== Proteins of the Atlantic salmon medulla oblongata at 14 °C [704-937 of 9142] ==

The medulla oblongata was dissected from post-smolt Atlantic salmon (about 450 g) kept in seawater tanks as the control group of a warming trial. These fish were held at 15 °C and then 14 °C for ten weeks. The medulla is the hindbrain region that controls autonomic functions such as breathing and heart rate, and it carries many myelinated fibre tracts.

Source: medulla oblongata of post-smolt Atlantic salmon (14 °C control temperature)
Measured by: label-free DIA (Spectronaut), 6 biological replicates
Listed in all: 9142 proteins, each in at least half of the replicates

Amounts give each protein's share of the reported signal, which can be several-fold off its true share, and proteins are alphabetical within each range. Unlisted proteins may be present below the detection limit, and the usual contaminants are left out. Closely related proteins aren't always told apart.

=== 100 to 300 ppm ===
acadm (Medium-chain specific acyl-CoA dehydrogenase, mitochondrial) [B5DG29]; addb (Beta-adducin isoform X1) [A0A1S3PEM4]; AHSA1 (Activator of 90 kDa heat shock protein ATPase homolog 1) [B5X241]; ap2m1 (AP-2 complex subunit mu-1 isoform X1) [A0A1S3QYI0]; APOA1 (Apolipoprotein A-I) [B5XBH3]; arnt2 (Aryl hydrocarbon receptor nuclear translocator 2 isoform X1) [A0A1S3KXQ1]; atp8a1 (Phospholipid-transporting ATPase) [A0A1S3RQI6]; BCAT1 (Branched-chain-amino-acid aminotransferase) [C0HAX7]; bckdha (2-oxoisovalerate dehydrogenase subunit alpha) [A0A1S3T350]; C1QBP (Complement component 1 Q subcomponent-binding protein, mitochondrial) [B5XAU5].
cap2 (Adenylyl cyclase-associated protein 2 isoform X1) [A0A1S3M599]; capza2 (F-actin-capping protein subunit alpha) [B5DG56]; cars (cysteine--tRNA ligase) [A0A1S3PXF3]; CC50A (Cell cycle control protein) [B5X0S1]; cd226 (CD226 antigen isoform X1) [A0A1S3NB31]; chkb (Choline/ethanolamine kinase) [A0A1S3KNY7]; copa (Coatomer subunit alpha) [A0A1S3LZ47]; COX17 (Cytochrome c oxidase copper chaperone) [B5X6H1]; CXA1 (Gap junction protein) [C0HA32]; ddah1 (dimethylargininase) [A0A1S3KJT2].
decr1 (2,4-dienoyl-CoA reductase, mitochondrial) [A0A1S3RWK6]; DNJA2 (DnaJ homolog subfamily A member 2) [C0HBK7]; E2IG5 (E2-induced gene 5 protein homolog) [C0HBN8]; EF1D (Elongation factor 1-delta) [B9EPP7]; fah (Fumarylacetoacetase) [A0A1S3KWU4]; fbxl16 (F-box/LRR-repeat protein 16) [A0A1S3S126]; flnb (Filamin-B) [A0A1S3P8F1]; GLOD4 (Glyoxalase domain-containing protein 4) [B5X7H1]; gpm6a (Neuronal membrane glycoprotein M6-a) [A0A1S3RS50]; GRAN (Grancalcin) [B5X593].
GSTO1 (Glutathione S-transferase omega) [B5X9Y8]; HCD2 (3-hydroxyacyl-CoA dehydrogenase type-2) [B5XGY1]; HNRPM (Heterogeneous nuclear ribonucleoprotein M) [B5X2U1]; iars2 (isoleucine--tRNA ligase) [A0A1S3MFM3]; klc4 (Kinesin light chain) [A0A1S3PH55]; kpyk (Pyruvate kinase) [A0A1S3KUW2]; LOC100136416 (carnitine O-palmitoyltransferase) [A0A1S3QJ90]; LOC100136520 (Synapsin-2 isoform X1) [A0A1S3MCM4]; LOC100136573 (Apolipoprotein A-I isoform X1) [A0A1S3NQ06]; LOC100194709 (Plectin isoform X1) [A0A1S3PZ49].
LOC100196502 (Cytoplasmic FMR1-interacting protein) [A0A1S3RRB2]; LOC100380643 (Filamin-A isoform X1) [A0A1S3LGS3]; LOC100380667 (Cytoplasmic dynein 1 intermediate chain 1 isoform X1) [A0A1S3M554]; LOC100380730 (UDP-N-acetylglucosamine--peptide N-acetylglucosaminyltransferase 110 kDa subunit) [A0A1S3SWB9]; LOC100380857 (Protein-arginine deiminase) [A0A1S3LDE2]; LOC100380864 (KH domain-containing, RNA-binding, signal transduction-associated protein 1 isoform X1) [A0A1S3SNT4]; LOC106560745 (Mannose-6-phosphate isomerase) [A0A1S3KL94]; LOC106561079 (40S ribosomal protein S13) [A0A1S3KN82]; LOC106561539 (tryptophan 5-monooxygenase) [A0A1S3KR35]; LOC106562097 (Synaptic vesicle membrane protein VAT-1 homolog-like) [A0A1S3KV19].
LOC106562260 (Calretinin) [A0A1S3KV60]; LOC106562504 (proton-translocating NAD(P)(+) transhydrogenase) [A0A1S3KWA4]; LOC106562908 (calcium/calmodulin-dependent protein kinase) [A0A1S3KXR2]; LOC106563586 (Pyruvate dehydrogenase E1 component subunit alpha) [B5X4R5]; LOC106564733 (hexokinase) [A0A1S3L6R8]; LOC106564882 (Protein kinase C) [A0A1S3L7B1]; LOC106565001 (Spectrin beta chain) [A0A1S3L971]; LOC106565077 (Solute carrier family 12 member 5-like isoform X1) [A0A1S3L8P5]; LOC106565109 (ADP-ribosylation factor-like protein 8A) [A0A1S3L8N5]; LOC106566064 (Guanine nucleotide-binding protein G(I) subunit alpha-2 isoform X1) [A0A1S3LEH0].
LOC106566233 (Calcium-transporting ATPase) [A0A1S3LF60]; LOC106566440 (peptidylprolyl isomerase) [A0A1S3LG74]; LOC106566917 (Protein kinase C and casein kinase substrate in neurons protein 1-like isoform X1) [A0A1S3LJH5]; LOC106567028 (Neural cell adhesion molecule L1-like isoform X1) [A0A1S3LK06]; LOC106567121 (Neurofilament heavy polypeptide-like isoform X1) [A0A1S3LKT6]; LOC106567354 (serine--tRNA ligase) [A0A1S3LLW4]; LOC106567950 (Microtubule-associated protein 6 homolog isoform X1) [A0A1S3LR91]; LOC106568155 (proton-translocating NAD(P)(+) transhydrogenase) [A0A1S3LS59]; LOC106568278 (Phosphatidylinositol transfer protein beta isoform-like isoform X1) [A0A1S3LTN8]; LOC106568455 (Alpha-adducin-like isoform X1) [A0A1S3LTT6].
LOC106568716 (Microtubule-associated protein 1B-like) [A0A1S3LW13]; LOC106568739 (Profilin) [A0A1S3LUZ9]; LOC106568816 (Septin) [A0A1S3LVJ6]; LOC106568946 (Ras-related protein Rab-3) [A0A1S3LWH1]; LOC106569325 (Ubiquitin carboxyl-terminal hydrolase) [A0A1S3LYQ1]; LOC106569508 (Glutamate decarboxylase 1-like isoform X1) [A0A1S3LZN5]; LOC106569608 (Calreticulin) [A0A1S3M181]; LOC106569973 (Poliovirus receptor-like isoform X1) [A0A1S3M2Y1]; LOC106570163 (Vesicle-associated membrane protein 2-like) [A0A1S3M390]; LOC106570504 (Ras-related protein Rab-5A-like) [A0A1S3M5C7].
LOC106570705 (Hippocalcin-like protein 4) [A0A1S3M6R1]; LOC106571012 (Titin-like) [A0A1S3M7E1]; LOC106571223 (Proteasome subunit alpha type) [B5DGU4]; LOC106571429 (EH domain-containing protein 3-like isoform X1) [A0A1S3MAI6]; LOC106571666 (Gephyrin isoform X1) [A0A1S3MBX3]; LOC106571940 (Prostaglandin E synthase 3-like isoform X1) [A0A1S3MD82]; LOC106572123 (WD repeat-containing protein 7-like) [A0A1S3MEF7]; LOC106572187 (Tyrosine-protein phosphatase non-receptor type) [A0A1S3MEK1]; LOC106573007 (3-beta-hydroxysteroid-Delta(8), Delta(7)-isomerase-like) [A0A1S3MIN6]; LOC106573069 (L-lactate dehydrogenase) [A0A1S3MJ16].
LOC106573361 (GTPase HRas-like) [A0A1S3ML54]; LOC106573753 (Purine nucleoside phosphorylase) [A0A1S3MP04]; LOC106573845 (Aspartyl aminopeptidase) [A0A1S3MPH1]; LOC106574143 (Guanine nucleotide-binding protein subunit beta-4) [A0A1S3MPV5]; LOC106574437 (Glycerol-3-phosphate dehydrogenase) [A0A1S3MRP2]; LOC106575321 (Hemopexin) [A0A1S3MVQ2]; LOC106575390 (Guanine nucleotide-binding protein subunit alpha-11-like isoform X1) [A0A1S3MW86]; LOC106575524 (Poly(RC)-binding protein 3-like isoform X1) [A0A1S3MXR4]; LOC106575630 (Arp2/3 complex 34 kDa subunit) [A0A1S3MX88]; LOC106577222 (Ankyrin-3-like) [A0A1S3N592].
LOC106577312 (Galectin) [A0A1S3N5H6]; LOC106577507 (calcium/calmodulin-dependent protein kinase) [A0A1S3N6N3]; LOC106578535 (ATP-dependent 6-phosphofructokinase) [A0A1S3NCF0]; LOC106579463 (Acyl-coenzyme A thioesterase 9, mitochondrial-like isoform X1) [A0A1S3NHE1]; LOC106579642 (Gamma-soluble NSF attachment protein-like isoform X1) [A0A1S3NIK0]; LOC106579864 (Leucine-rich repeat LGI family member 3-like) [A0A1S3NKB2]; LOC106580423 (Clathrin heavy chain) [A0A1S3NNW9]; LOC106580436 (Septin) [A0A1S3NNK8]; LOC106580748 (RNA-binding protein Nova-1-like isoform X1) [A0A1S3NQ87]; LOC106580807 (Semaphorin-7A-like) [A0A1S3NR75].
LOC106581262 (Protein EVI2B-like) [A0A1S3NTG0]; LOC106581500 (small monomeric GTPase) [A0A1S3NUZ8]; LOC106581810 (Synaptic vesicle glycoprotein 2A-like isoform X1) [A0A1S3NWI2]; LOC106581816 (Uncharacterized protein C7orf57 homolog isoform X1) [A0A1S3NW90]; LOC106581942 (Amine oxidase) [A0A1S3NX19]; LOC106582467 (Cytochrome c) [B5DFW1]; LOC106582488 (ES1 protein homolog, mitochondrial-like) [A0A1S3P0H9]; LOC106582708 (Synaptotagmin) [A0A1S3P1N2]; LOC106582734 (IgLON family member 5-like isoform X2) [A0A1S3RUN2]; LOC106582844 (Band 4.1-like protein 1 isoform X1) [A0A1S3P2G1].
LOC106582927 (Dolichyl-diphosphooligosaccharide--protein glycosyltransferase subunit 1) [A0A1S3P3A3]; LOC106582961 (Multifunctional fusion protein) [A0A1S3P376]; LOC106583035 (Succinate--CoA ligase) [A0A1S3P3U1]; LOC106583425 (Ubiquitin carboxyl-terminal hydrolase) [A0A1S3P624]; LOC106584059 (Non-specific lipid-transfer protein-like isoform X1) [A0A1S3P9N4]; LOC106584782 (Mitochondrial glutamate carrier 1-like) [A0A1S3PDY0]; LOC106584979 (V-type proton ATPase subunit a) [A0A1S3PEX4]; LOC106585124 (Serine/threonine-protein phosphatase) [A0A1S3PGA5]; LOC106585263 (Proactivator polypeptide-like) [A0A1S3PGL1]; LOC106586788 (Amine oxidase) [A0A1S3PQK8].
LOC106587011 (Myosin-10 isoform X1) [A0A1S3PRH4]; LOC106587184 (Lysine--tRNA ligase) [A0A1S3PST2]; LOC106587673 (Unconventional myosin-Va-like) [A0A1S3PVN3]; LOC106588311 (Brevican core protein-like isoform X1) [A0A1S3PY44]; LOC106588426 (Cell division control protein 42 homolog) [A0A1S3PYV5]; LOC106589429 (calcium/calmodulin-dependent protein kinase) [A0A1S3Q4F6]; LOC106589470 (WW domain-binding protein 2-like) [A0A1S3Q4Q4]; LOC106589825 (hexokinase) [A0A1S3Q707]; LOC106589841 (ADP-ribosylation factor-like protein 3) [A0A1S3Q6Z1]; LOC106591149 (Cullin-associated NEDD8-dissociated protein 1-like) [A0A1S3QCY2].
LOC106591200 (Cullin-associated NEDD8-dissociated protein 1) [A0A1S3QEN5]; LOC106591438 (14-3-3 protein beta/alpha-A-like) [A0A1S3QDP9]; LOC106591799 (Microtubule-associated protein RP/EB family member 3-like) [A0A1S3QEW7]; LOC106591956 (Calnexin-like isoform X1) [A0A1S3QFC1]; LOC106592070 (Dihydropyrimidinase-related protein 2-like) [A0A1S3QFR1]; LOC106592377 (Carboxypeptidase E) [A0A1S3QIM1]; LOC106593146 (TOM1-like protein 2) [A0A1S3QIX8]; LOC106594358 (Dihydropyrimidinase-related protein 1-like) [A0A1S3QMK2]; LOC106594657 (Propionyl-CoA carboxylase alpha chain, mitochondrial) [A0A1S3QN89]; LOC106596026 (V-type proton ATPase subunit H-like) [A0A1S3QRZ4].
LOC106596253 (Enoyl-CoA delta isomerase 1, mitochondrial-like isoform X1) [A0A1S3QUD2]; LOC106597314 (C-type lectin lectoxin-Thr1-like) [A0A1S3QVR5]; LOC106599117 (Glycogen debranching enzyme) [A0A1S3QZX8]; LOC106599148 (Calreticulin) [A0A1S3R1Y0]; LOC106599272 (Microtubule-associated protein) [A0A1S3R205]; LOC106599379 (Transporter) [A0A1S3R1N6]; LOC106599582 (Carbonic anhydrase-related protein-like isoform X1) [A0A1S3R2H8]; LOC106601190 (Ras-related protein Rab-3) [A0A1S3R941]; LOC106601199 (Myosin-10-like isoform X1) [A0A1S3R9Z5]; LOC106602319 (Leucine-rich repeat-containing protein 57-like) [A0A1S3RE03].
LOC106603146 (U4/U6.U5 tri-snRNP-associated protein 1-like) [A0A1S3RJB1]; LOC106603271 (acetyl-CoA carboxylase) [A0A1S3RK39]; LOC106603953 (Carbonic anhydrase) [A0A1S3RPE9]; LOC106604030 (Serine/threonine-protein kinase DCLK1-like) [A0A1S3RNC3]; LOC106604445 (Septin) [A0A1S3RQD0]; LOC106604570 (Calnexin-like isoform X1) [A0A1S3RSJ5]; LOC106604892 (ADP-ribosylation factor-like protein 3) [A0A1S3RT80]; LOC106605576 (Ras-related protein ORAB-1-like) [A0A1S3RX87]; LOC106605645 (Aldehyde dehydrogenase, mitochondrial-like) [A0A1S3RYU4]; LOC106606198 (cAMP-dependent protein kinase type I-alpha regulatory subunit-like isoform X1) [A0A1S3S025].
LOC106606853 (calcium/calmodulin-dependent protein kinase) [A0A1S3S2W7]; LOC106607314 (Contactin-associated protein 1-like) [A0A1S3S5L5]; LOC106607556 (Prolyl endopeptidase) [A0A1S3S6V5]; LOC106607642 (creatine kinase) [A0A1S3S7E9]; LOC106607688 (Cytochrome c oxidase subunit 7A2, mitochondrial) [A0A1S3S7R9]; LOC106608583 (Ras-related protein Rab-1B) [A0A1S3SCL6]; LOC106608629 (Serine/threonine-protein phosphatase) [A0A1S3SCV4]; LOC106609207 (Nicotinamide phosphoribosyltransferase) [A0A1S3SFT6]; LOC106609909 (Choline transporter-like protein) [A0A1S3SJB1]; LOC106610995 (Heat shock 70 kDa protein 4L-like isoform X1) [A0A1S3SPI2].
LOC106611699 (Glyoxylate reductase/hydroxypyruvate reductase-like) [A0A1S3STI9]; LOC106612535 (Alpha-2-macroglobulin-like isoform X1) [A0A1S3SY17]; LOC106612607 (Heterogeneous nuclear ribonucleoprotein L-like isoform X1) [A0A1S3SYI8]; LOC106612655 (Unconventional myosin-Ic-like isoform X2) [A0A1S3SYU7]; LOC106613594 (Dihydrolipoamide acetyltransferase component of pyruvate dehydrogenase complex) [A0A1S3T4G1]; LOC106613894 (ELAV-like protein) [A0A1S3T688]; lrpprc (Leucine-rich PPR motif-containing protein, mitochondrial) [A0A1S3Q647]; lss (Terpene cyclase/mutase family member) [A0A1S3NWH1]; MP2K2 (Dual specificity mitogen-activated protein kinase kinase 2) [B5X0Y3]; MTCH2 (Mitochondrial carrier homolog 2) [B5X346].
MYEF2 (Myelin expression factor 2) [C0HBC4]; NDUA9 (NADH dehydrogenase 1 alpha subcomplex subunit 9, mitochondrial) [B5X913]; NDUAB (NADH dehydrogenase [ubiquinone] 1 alpha subcomplex subunit 11) [B5XC09]; NDUAD (NADH dehydrogenase [ubiquinone] 1 alpha subcomplex subunit 13) [B5X9S0]; NDUBB (NADH dehydrogenase [ubiquinone] 1 beta subcomplex subunit 11, mitochondrial) [B5X6M3]; NDUC2 (NADH dehydrogenase [ubiquinone] 1 subunit C2) [B5X7R6]; nfasc (Neurofascin isoform X1) [A0A1S3L8H1]; NFS1 (cysteine desulfurase) [B5X101]; opcml (Opioid-binding protein/cell adhesion molecule isoform X1) [A0A1S3RLA7]; pafah1b1-1 (Lissencephaly-1 homolog A) [B5X3Z6].
park7 (protein deglycase) [A0A1S3LC77]; PEA15 (Astrocytic phosphoprotein PEA-15) [B9EPF6]; PSA3 (Proteasome subunit alpha type) [B5X5D8]; PSA5 (Proteasome subunit alpha type) [B5X9F8]; PSB2 (Proteasome subunit beta) [B5XFU2]; PSD3 (26S proteasome non-ATPase regulatory subunit 3) [C0H9R1]; psmb3 (Proteasome subunit beta) [B5DGJ1]; psmd1 (26S proteasome non-ATPase regulatory subunit 1) [A0A1S3MPT7]; pter (N-acetyltaurine hydrolase) [B5X4Y9]; PYGB (Alpha-1,4 glucan phosphorylase) [C0H9H1].
RAP1B (small monomeric GTPase) [B5X2X6]; RL30 (60S ribosomal protein L30) [B5X5W5]; RLA1 (60S acidic ribosomal protein P1) [B5DH21]; rpsa (Small ribosomal subunit protein uS2) [B5DGB6]; RS19 (40S ribosomal protein S19) [B5XDA8]; SAM50 (Sorting and assembly machinery component 50 homolog) [B5X2H0]; samhd1 (Deoxynucleoside triphosphate triphosphohydrolase SAMHD1) [A0A1S3LGT9]; sdha (Succinate dehydrogenase [ubiquinone] flavoprotein subunit, mitochondrial) [B5DFZ8]; SKP1 (S-phase kinase-associated protein 1) [B5X9I6]; slc6a11 (Transporter) [A0A1S3P8A3].
SMD3 (Small nuclear ribonucleoprotein Sm D3) [B5XBB1]; spata20 (Spermatogenesis-associated protein 20) [A0A1S3Q4T6]; srm (Spermidine synthase) [A0A1S3ME06]; SYFB (Phenylalanine--tRNA ligase beta subunit) [B5X0Z8]; TCTP (Translationally-controlled tumor like protein) [B5XAC1]; THIM (3-ketoacyl-CoA thiolase, mitochondrial) [B5X2A5]; TMA20 (Malignant T-cell-amplified sequence) [B5XEV2]; tmm49 (Transmembrane protein 49 isoform X1) [A0A1S3NS76]; TMOD3 (Tropomodulin-3) [C0HBN6]; tollip (Toll-interacting protein) [B5X370].
UB2L3 (Ubiquitin-conjugating enzyme E2 L3) [B5XD07]; ubp5 (Ubiquitin carboxyl-terminal hydrolase) [B5X4M3]; ugpa (UTP--glucose-1-phosphate uridylyltransferase) [A0A1S3L6H8]; vps35 (Vacuolar protein sorting-associated protein 35) [A0A1S3KTR4].